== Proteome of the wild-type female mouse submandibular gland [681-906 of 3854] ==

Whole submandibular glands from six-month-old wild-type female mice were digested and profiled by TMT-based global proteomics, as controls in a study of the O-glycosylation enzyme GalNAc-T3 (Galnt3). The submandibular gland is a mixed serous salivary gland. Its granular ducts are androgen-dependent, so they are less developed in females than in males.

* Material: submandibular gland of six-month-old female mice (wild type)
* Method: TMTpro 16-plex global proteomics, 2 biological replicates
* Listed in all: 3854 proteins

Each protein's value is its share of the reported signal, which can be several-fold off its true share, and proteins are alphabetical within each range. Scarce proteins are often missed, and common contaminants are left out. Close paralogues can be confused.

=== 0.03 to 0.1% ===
Adk; Afg3l2; Aldh1a7; Ank3; Apoa4; Arf3; Arf4; Arfgef2; Arpc1b; Arpc4; Atic; Atp5mg; Auh; B4galt1; Bdh1; Blvrb; Cdk5rap3; Chdh; Cotl1; Cpt1a; Ctnnd1; Cyb5r3; Ddah1; Ddx17.
Dhx15; Dnajb11; Dnm1l; Dnpep; Eif3j2; Erp29; Esd; Ezr; Farsa; Fgb; Fkbp3; Gnaq; Gnas; Hp1bp3; Hpcal1; Hsd17b10; Hsd17b4; Macroh2a1; Man2b1; Mars1; Mia2; Mt-Cyb; Mug1; Naga.
Naxe; Ndufb10; Ndufs4; Ndufs5; Ndufs6; Ndufs8; Ndufv2; Nedd4; Pdcd4; Pfas; Pgls; Prkar1a; Prkar2a; Prrc1; Prxl2a; Psma3; Psmd1; Psmd12; Psmd13; Psmd3; Ptges3; Pycard; Rap1b; Rpl27a.
Rpl29; Rps21; Sdf2l1; Serpinb1a; Spr; Srsf7; Ssr4; Tardbp; Tmod3; Tmpo; Tpm2; Uba5; Ube2n; Ufc1; Vps35; Vwa8; Xpnpep1.

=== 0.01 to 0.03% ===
Abcf1; Acad8; Acbd3; Acot1; Acot13; Actr2; Aimp2; Ak2; Alcam; Aldh1a1; Aldh5a1; Alg5; Aoc3; Ap1g1; Ap1m2; Atp5me; Bcap31; Bphl; Bzw1; Cab39; Cad; Capza2; Cars1; Cast; Cav1; Ccdc47; Cd2ap; Cdc42.
Cgn; Clic1; Clic4; Clip1; Cnpy2; Ctsb; Cyb5a; Dcxr; Dnaja2; Echdc1; Eea1; Eif3d; Eif3i; Eif4g2; Elavl1; Elob; Fau; Fbl; Golga2; Golph3; Grpel1; Gsta4; Gstk1; Gstp1; Hid1; Hist1h2af; Hm13; Hmgb2.
Hmgn1; Hnrnpab; Hnrnpf; Hsd17b12; Iars2; Kpnb1; Kyat3; Lman2; Map4; Mapre2; Matr3; Mcfd2; Mme; Nap1l4; Napa; Ncald; Ndufa2; Ndufa7; Ndufs7; Nherf1; Nit2; Nsfl1c; Nucb1; Opa1; Pgm2; Pgm3; Pgrmc1; Plg.
Plin1; Plin3; Ppif; Ppp1ca; Ppp1r1b; Preb; Prep; Prkar2b; Prpf19; Ptpn6; Rab14; Rab5a; Rab6a; Rbm47; Reep5; Rexo2; Rnpep; Rpl13; Rpl37a; Rps20; Rps26; Rps29; Rsu1; RTRAF; Samm50; Sardh; Sec11a; Sf3b3.
Sh3bgrl; Slc39a7; Snx2; Srm; Stk39; Strap; Stt3b; Tecr; Tjp1; Tm9sf4; Tmed3; Tmsb4x; Tpm4; Tpr; Trap1; Ttc38; Tubb5; U2af2; Uap1; Ube2l3; Ube2v1; Ufm1; Upf1; Uqcrh; Uqcrq.